== EPB41 (Protein 4.1), Bos taurus [Q9N179] ==

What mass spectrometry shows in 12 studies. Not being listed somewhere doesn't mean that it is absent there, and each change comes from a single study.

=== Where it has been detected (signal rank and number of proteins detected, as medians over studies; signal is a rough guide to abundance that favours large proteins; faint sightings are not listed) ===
• kidney  rank 670 of 5200 (1 study)
• arcuate nucleus  rank 800 of 4300 (1 study)
• testis  rank 1600 of 4400 (1 study)
• peripheral blood lymphocytes  rank 1300 of 1900 (1 study)
• anterior pituitary  rank 1800 of 3800 (1 study)
• myoblasts  rank 2100 of 4800 (1 study)
• submandibular gland  rank 1900 of 3100 (1 study)
• granulosa cells  rank 2200 of 4100 (1 study)

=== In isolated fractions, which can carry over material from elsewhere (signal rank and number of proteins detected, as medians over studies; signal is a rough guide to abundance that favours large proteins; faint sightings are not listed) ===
• lens cortex, insoluble fraction  rank 79 of 1200 (1 study)
• lens cortex, soluble fraction  rank 92 of 710 (1 study)
• blood serum, filter-retained particles  rank 230 of 1100 (1 study)
• rod outer segments, membranes  rank 400 of 2900 (1 study)
• fetal bovine serum, small extracellular vesicles  rank 220 of 800 (1 study)

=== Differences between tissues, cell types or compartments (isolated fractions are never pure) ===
• insoluble fraction of lens cortex fiber cells from bovine lenses; outer cortex region 1 vs outer cortex region 2: 1.9x lower (n=4)
• soluble fraction of lens cortex fiber cells from bovine lenses; outer cortex region 1 vs outer cortex region 2: 1.6x lower (n=4)
• soluble fraction of lens cortex fiber cells from bovine lenses; outer cortex region 2 vs inner cortex: 1.5x higher (n=4)